## Nin (Ninein homolog) in Drosophila melanogaster

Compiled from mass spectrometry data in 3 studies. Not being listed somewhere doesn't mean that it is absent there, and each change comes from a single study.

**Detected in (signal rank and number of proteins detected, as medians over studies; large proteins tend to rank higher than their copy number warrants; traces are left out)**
prepupa	#4700 of 6900 (1 study)

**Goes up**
Drosophila S2R+ cells; Fl(2)d knockdown vs lacZ control knockdown: 4.2× (n=4)

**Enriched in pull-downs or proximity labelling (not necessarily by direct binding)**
anti-GFP pull-downs from salivary glands of third instar Drosophila melanogaster larvae; MIM-Emerald pull-down vs yw control pull-down: 3.5× (n=4)